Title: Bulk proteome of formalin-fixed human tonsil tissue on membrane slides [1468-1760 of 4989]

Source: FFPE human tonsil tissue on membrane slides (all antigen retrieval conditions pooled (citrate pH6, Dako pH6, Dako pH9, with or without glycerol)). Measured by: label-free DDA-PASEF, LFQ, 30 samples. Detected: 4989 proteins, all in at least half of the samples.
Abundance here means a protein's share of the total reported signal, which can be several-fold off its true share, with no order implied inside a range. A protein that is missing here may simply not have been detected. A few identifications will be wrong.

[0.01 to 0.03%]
A2ML1, Alpha-2-macroglobulin-like protein 1
ABCE1, ATP-binding cassette sub-family E member 1
ABI1, Abl interactor 1
ACAT2, Acetyl-CoA acetyltransferase, cytosolic
ACOT7, Cytosolic acyl coenzyme A thioester hydrolase
ACTL6A, Actin-like protein 6A
ADD3, Gamma-adducin
ADH7, All-trans-retinol dehydrogenase [NAD(+)] ADH7
ADK, Adenosine kinase
ADPRS, ADP-ribosylhydrolase ARH3
AHCYL1, S-adenosylhomocysteine hydrolase-like protein 1
AIMP1, Aminoacyl tRNA synthase complex-interacting multifunctional protein 1
AK3, GTP:AMP phosphotransferase AK3, mitochondrial
ALDH16A1, Aldehyde dehydrogenase family 16 member A1
ALDH18A1, Delta-1-pyrroline-5-carboxylate synthase
ALDH1B1, Aldehyde dehydrogenase X, mitochondrial
ALMS1, Centrosome-associated protein ALMS1
AMBP, Protein AMBP
AMPD2, AMP deaminase 2
ANKRD35, Ankyrin repeat domain-containing protein 35
AP3S1, AP-3 complex subunit sigma-1
APPL1, DCC-interacting protein 13-alpha
ARMT1, Damage-control phosphatase ARMT1
ATP1B3, Sodium/potassium-transporting ATPase subunit beta-3
ATP2B4, Plasma membrane calcium-transporting ATPase 4
ATP5ME, ATP synthase F(0) complex subunit e, mitochondrial
ATP5MG, ATP synthase F(0) complex subunit g, mitochondrial
ATXN2L, Ataxin-2-like protein
BAG6, Large proline-rich protein BAG6
BANK1, B-cell scaffold protein with ankyrin repeats
BCAT2, Branched-chain-amino-acid aminotransferase, mitochondrial
BCLAF1, Bcl-2-associated transcription factor 1
BID, BH3-interacting domain death agonist
BOLA2, BolA-like protein 2
BZW2, eIF5-mimic protein 1
CACYBP, Calcyclin-binding protein
CALB1, Calbindin
CALU, Calumenin
CAPRIN1, Caprin-1
CARS1, Cysteine--tRNA ligase, cytoplasmic
CBX5, Chromobox protein homolog 5
CCDC50, Coiled-coil domain-containing protein 50
CD22, B-cell receptor CD22
CD2AP, CD2-associated protein
CD38, ADP-ribosyl cyclase/cyclic ADP-ribose hydrolase 1
CDC42EP4, Cdc42 effector protein 4
CDK5RAP3, CDK5 regulatory subunit-associated protein 3
CHD4, Chromodomain-helicase-DNA-binding protein 4
CHMP2A, Charged multivesicular body protein 2a
CHMP4A, Charged multivesicular body protein 4a
CILP2, Cartilage intermediate layer protein 2
CISD2, CDGSH iron-sulfur domain-containing protein 2
CLTB, Clathrin light chain B
CNBP, CCHC-type zinc finger nucleic acid binding protein
CNPY2, Protein canopy homolog 2
COG5, Conserved oligomeric Golgi complex subunit 5
COPS2, COP9 signalosome complex subunit 2
CPPED1, Serine/threonine-protein phosphatase CPPED1
CPSF1, Cleavage and polyadenylation specificity factor subunit 1
CSNK2A1/CSNK2A3, Casein kinase II subunit alpha
CYB5R1, NADH-cytochrome b5 reductase 1
CYRIA, CYFIP-related Rac1 interactor A
DARS2, Aspartate--tRNA ligase, mitochondrial
DDB1, DNA damage-binding protein 1
DEF6, Differentially expressed in FDCP 6 homolog
DLAT, Dihydrolipoyllysine-residue acetyltransferase component of pyruvate dehydrogenase complex, mitochondrial
DNAJB1, DnaJ homolog subfamily B member 1
DNAJC7, DnaJ homolog subfamily C member 7
DR1, Protein Dr1
DRG1, Developmentally-regulated GTP-binding protein 1
EBF2, Transcription factor COE2
EFTUD2, 116 kDa U5 small nuclear ribonucleoprotein component
EHD4, EH domain-containing protein 4
EIF2S2, Eukaryotic translation initiation factor 2 subunit 2
EIF4E, Eukaryotic translation initiation factor 4E
ELOB, Elongin-B
ELOC, Elongin-C
EPHX1, Epoxide hydrolase 1
EPS15, Epidermal growth factor receptor substrate 15
EPS15L1, Epidermal growth factor receptor substrate 15-like 1
ETF1, Eukaryotic peptide chain release factor subunit 1
EXOSC3, Exosome complex component RRP40
F13A1, Coagulation factor XIII A chain
FAM120A, Constitutive coactivator of PPAR-gamma-like protein 1
FAM162A, Protein FAM162A
FAM98B, Protein FAM98B
FCAMR, High affinity immunoglobulin alpha and immunoglobulin mu Fc receptor
FCER2, Fc epsilon receptor II
FGFR1OP2, FGFR1 oncogene partner 2
FIS1, Mitochondrial fission 1 protein
FLII, Protein flightless-1 homolog
FYB1, FYN-binding protein 1
GART, Trifunctional purine biosynthetic protein adenosine-3
GBF1, Golgi-specific brefeldin A-resistance guanine nucleotide exchange factor 1
GBP1, Guanylate-binding protein 1
GCDH, Glutaryl-CoA dehydrogenase, mitochondrial
GLG1, Golgi apparatus protein 1
GLS, Glutaminase kidney isoform, mitochondrial
GLTP, Glycolipid transfer protein
GNAQ, Guanine nucleotide-binding protein G(q) subunit alpha
HDAC1, Histone deacetylase 1
HLA-DOA, HLA class II histocompatibility antigen, DO alpha chain
HLA-DPB1, HLA class II histocompatibility antigen, DP beta 1 chain
HSPB6, Heat shock protein beta-6
HSPB8, Heat shock protein beta-8
HSPH1, Heat shock protein 105 kDa
HUWE1, E3 ubiquitin-protein ligase HUWE1
IGHV3-74/IGHV3-66/IGHV3-53/…, Immunoglobulin heavy variable 3-74
IGKV3-11
IGLV3-19, Immunoglobulin lambda variable 3-19
IKZF1, DNA-binding protein Ikaros
INF2, Inverted formin-2
ISG20, Interferon-stimulated gene 20 kDa protein
ISOC1, Isochorismatase domain-containing protein 1
KGD4, Alpha-ketoglutarate dehydrogenase component 4
KIF5B, Kinesin-1 heavy chain
KPNA6/KPNA5, Importin subunit alpha-7
LAMTOR1, Ragulator complex protein LAMTOR1
LAMTOR3, Ragulator complex protein LAMTOR3
LCMT1, Leucine carboxyl methyltransferase 1
LETM1, Mitochondrial proton/calcium exchanger protein
LGALS9/LGALS9B/LGALS9C, Galectin-9
LONP1, Lon protease homolog, mitochondrial
LPCAT3, Lysophospholipid acyltransferase 5
MACROH2A2, Core histone macro-H2A.2
MCAM, Cell surface glycoprotein MUC18
METTL3, N(6)-adenosine-methyltransferase catalytic subunit METTL3
MOGS, Mannosyl-oligosaccharide glucosidase
MRPS9, Small ribosomal subunit protein uS9m
MYH11, Myosin-11
NAA10, N-alpha-acetyltransferase 10
NAE1, NEDD8-activating enzyme E1 regulatory subunit
NAXE, NAD(P)H-hydrate epimerase
NCKAP1L, Nck-associated protein 1-like
NDRG2, Protein NDRG2
NDUFA13, NADH dehydrogenase [ubiquinone] 1 alpha subcomplex subunit 13
NDUFB6, NADH dehydrogenase [ubiquinone] 1 beta subcomplex subunit 6
NDUFS8, NADH dehydrogenase [ubiquinone] iron-sulfur protein 8, mitochondrial
NDUFV3, NADH dehydrogenase [ubiquinone] flavoprotein 3, mitochondrial
NECAP2, Adaptin ear-binding coat-associated protein 2
NEK9, Serine/threonine-protein kinase Nek9
NOL8, Nucleolar protein 8
NOP2, 28S rRNA (cytosine(4447)-C(5))-methyltransferase
NRBP1, Nuclear receptor-binding protein
NSUN2, RNA cytosine C(5)-methyltransferase NSUN2
NT5DC1, 5'-nucleotidase domain-containing protein 1
NUP210, Nuclear pore membrane glycoprotein 210
NUP35, Nucleoporin NUP35
NUP50, Nuclear pore complex protein Nup50
PACSIN2, Protein kinase C and casein kinase substrate in neurons protein 2
PAFAH1B3, Platelet-activating factor acetylhydrolase IB subunit alpha1
PCYT1A, Choline-phosphate cytidylyltransferase A
PDCD10, Programmed cell death protein 10
PDLIM2, PDZ and LIM domain protein 2
PDLIM4, PDZ and LIM domain protein 4
PDLIM5, PDZ and LIM domain protein 5
PDS5A, Sister chromatid cohesion protein PDS5 homolog A
PDXK, Pyridoxal kinase
PEA15, Astrocytic phosphoprotein PEA-15
PEPD, Xaa-Pro dipeptidase
PFDN5, Prefoldin subunit 5
PFKP, ATP-dependent 6-phosphofructokinase, platelet type
PGM1, Phosphoglucomutase-1
PHGDH, D-3-phosphoglycerate dehydrogenase
PICALM, Phosphatidylinositol-binding clathrin assembly protein
PIK3AP1, Phosphoinositide 3-kinase adapter protein 1
PIN1, Peptidyl-prolyl cis-trans isomerase NIMA-interacting 1
PIN4, Peptidyl-prolyl cis-trans isomerase NIMA-interacting 4
PITPNA, Phosphatidylinositol transfer protein alpha isoform
PLEKHO2, Pleckstrin homology domain-containing family O member 2
POLDIP3, Polymerase delta-interacting protein 3
PPA2, Inorganic pyrophosphatase 2, mitochondrial
PPIH, Peptidyl-prolyl cis-trans isomerase H
PPM1A, Protein phosphatase 1A
PPP1CC, Serine/threonine-protein phosphatase PP1-gamma catalytic subunit
PPP1R7, Protein phosphatase 1 regulatory subunit 7
PPP2R2A/PPP2R2D, Serine/threonine-protein phosphatase 2A 55 kDa regulatory subunit B alpha isoform
PPP3CA, Protein phosphatase 3 catalytic subunit alpha
PREP, Prolyl endopeptidase
PRKRA, Interferon-inducible double-stranded RNA-dependent protein kinase activator A
PRPF4, U4/U6 small nuclear ribonucleoprotein Prp4
PRPF6, Pre-mRNA-processing factor 6
PRTN3, Myeloblastin
PSMD14, 26S proteasome non-ATPase regulatory subunit 14
PSMD9, 26S proteasome non-ATPase regulatory subunit 9
PURA, Transcriptional activator protein Pur-alpha
PYM1, Partner of Y14 and mago
QKI, KH domain-containing RNA-binding protein QKI
RAB5B, Ras-related protein Rab-5B
RAB8A, Ras-related protein Rab-8A
RAD23A, UV excision repair protein RAD23 homolog A
RANBP2, E3 SUMO-protein ligase RanBP2
RANBP3, Ran-binding protein 3
RANGAP1, Ran GTPase-activating protein 1
RAP1A, Ras-related protein Rap-1A
RBBP7, Histone-binding protein RBBP7
RBM12, RNA-binding protein 12
RBM8A, RNA-binding protein 8A
RGS10, Regulator of G-protein signaling 10
SAFB2, Scaffold attachment factor B2
SAR1A, Small COPII coat GTPase SAR1A
SAR1B, Small COPII coat GTPase SAR1B
SCFD1, Sec1 family domain-containing protein 1
SEC13, Protein SEC13 homolog
SEC23A, Protein transport protein Sec23A
SEC23B, Protein transport protein Sec23B
SELENOH, Selenoprotein H
SF3B4, Splicing factor 3B subunit 4
SF3B5, Splicing factor 3B subunit 5
SHPK, Sedoheptulokinase
SLC25A24, Mitochondrial adenyl nucleotide antiporter SLC25A24
SLC2A3/SLC2A14, Solute carrier family 2, facilitated glucose transporter member 3
SLIRP, SRA stem-loop-interacting RNA-binding protein, mitochondrial
SMARCA4, SWI/SNF-related matrix-associated actin-dependent regulator of chromatin subfamily A member 4
SMARCA5, SWI/SNF-related matrix-associated actin-dependent regulator of chromatin subfamily A member 5
SNRNP40, U5 small nuclear ribonucleoprotein 40 kDa protein
SNRPC, U1 small nuclear ribonucleoprotein C
SNX9, Sorting nexin-9
SON, Protein SON
SRP72, Signal recognition particle subunit SRP72
SRP9, Signal recognition particle 9 kDa protein
STRN, Striatin
SUPT5H, Transcription elongation factor SPT5
TAOK3, Serine/threonine-protein kinase TAO3
TAPBP, Tapasin
TAX1BP3, Tax1-binding protein 3
TBL2, Transducin beta-like protein 2
TCOF1, Treacle protein
TECR, Very-long-chain enoyl-CoA reductase
TFAM, Transcription factor A, mitochondrial
TGM3, Protein-glutamine gamma-glutamyltransferase E
THOC6, THO complex subunit 6
TM9SF2, Transmembrane 9 superfamily member 2
TM9SF4, Transmembrane 9 superfamily member 4
TMED9, Transmembrane emp24 domain-containing protein 9
TNS3, Tensin-3
TNXB, Tenascin-X
TP53RK, EKC/KEOPS complex subunit TP53RK
TRA2A, Transformer-2 protein homolog alpha
TRIR, Telomerase RNA component interacting RNase
TSTD1, Thiosulfate:glutathione sulfurtransferase
TTLL12, Tubulin--tyrosine ligase-like protein 12
TUBA4A, Tubulin alpha-4A chain
UBA6, Ubiquitin-like modifier-activating enzyme 6
UBE2D2/UBE2D3, Ubiquitin-conjugating enzyme E2 D2
UCHL3, Ubiquitin carboxyl-terminal hydrolase isozyme L3
UCHL5, Ubiquitin carboxyl-terminal hydrolase isozyme L5
UNC45A, Protein unc-45 homolog A
USO1, General vesicular transport factor p115
USP7, Ubiquitin carboxyl-terminal hydrolase 7
VAV1, Proto-oncogene vav
VCAM1, Vascular cell adhesion protein 1
VPS29, Vacuolar protein sorting-associated protein 29
WDFY4, WD repeat- and FYVE domain-containing protein 4

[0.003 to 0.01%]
AATF, Protein AATF
ACBD3, Golgi resident protein GCP60
ADSS2, Adenylosuccinate synthetase isozyme 2
AKAP13, A-kinase anchor protein 13
ARHGAP4, Rho GTPase-activating protein 4
ARHGEF2, Rho guanine nucleotide exchange factor 2
BAZ1B, Tyrosine-protein kinase BAZ1B
BSG, Basigin
CD5, T-cell surface glycoprotein CD5
COPS8, COP9 signalosome complex subunit 8
CYB5A, Cytochrome b5
DCTN4, Dynactin subunit 4
DNAJC8, DnaJ homolog subfamily C member 8
DNAJC9, DnaJ homolog subfamily C member 9
DOCK8, Dedicator of cytokinesis protein 8
EFEMP1, EGF-containing fibulin-like extracellular matrix protein 1
ERGIC1, Endoplasmic reticulum-Golgi intermediate compartment protein 1
GCLC, Glutamate--cysteine ligase catalytic subunit
HIBADH, 3-hydroxyisobutyrate dehydrogenase, mitochondrial
MRPL4, Large ribosomal subunit protein uL4m
MYL9, Myosin regulatory light polypeptide 9
MYO6, Unconventional myosin-VI
NFKB2, Nuclear factor NF-kappa-B p100 subunit
NID2, Nidogen-2
NUCB1, Nucleobindin-1
PKP3, Plakophilin-3
PLAA, Phospholipase A-2-activating protein
PON2, Serum paraoxonase/arylesterase 2
PRKAR2B, cAMP-dependent protein kinase type II-beta regulatory subunit
PSAP, Prosaposin
RAB1B, Ras-related protein Rab-1B
S100A2, S100 calcium binding protein A2
SFXN3, Sideroflexin-3
TMEM119, Transmembrane protein 119
TNFAIP2, Tumor necrosis factor alpha-induced protein 2
TOLLIP, Toll-interacting protein
TSFM, Elongation factor Ts, mitochondrial
TSNAX, Translin-associated protein X
VWA3B, von Willebrand factor A domain-containing protein 3B